Interleukin-17B (IL17B) in Homo sapiens

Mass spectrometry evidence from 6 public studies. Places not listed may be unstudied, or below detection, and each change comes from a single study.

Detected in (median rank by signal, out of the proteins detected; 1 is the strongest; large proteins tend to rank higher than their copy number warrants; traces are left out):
- NP/inner annulus fibrosus — no. 70 of 990 (1 study)
- nucleus pulposus — no. 80 of 830 (1 study)
- inner annulus fibrosus — no. 92 of 970 (1 study)
- outer annulus fibrosus — no. 240 of 1500 (1 study)
- oocytes — no. 1000 of 1900 (1 study)
- intervertebral disc — no. 890 of 1400 (1 study)
- prostate cancer cells — no. 6300 of 9600 (1 study)

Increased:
- testosterone, follistatin and myokine cocktail combined vs untreated, in human embryonic stem cell-derived skeletal muscle myotubes (GENEA016 line) differentiated in culture: 4.6-fold (n=3)
- follistatin vs untreated, in human embryonic stem cell-derived skeletal muscle myotubes (GENEA016 line) differentiated in culture: 3-fold (n=3)

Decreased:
- iPSC 201B7 vs parental dermal fibroblasts, in human induced pluripotent stem cells 201B7 vs human dermal fibroblasts HDF1388 in culture: quantified only in Fibroblasts (n=3)